## Daphnia magna APZ42_012464 (Putative RNA-binding protein 38)

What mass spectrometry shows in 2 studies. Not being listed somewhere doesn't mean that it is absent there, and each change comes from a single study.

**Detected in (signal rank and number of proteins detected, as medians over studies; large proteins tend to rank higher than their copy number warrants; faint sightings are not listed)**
- gut [#1200 of 5000 (1 study)]
- whole organism [#900 of 2300 (1 study)]
- whole body [#1600 of 4400 (1 study)]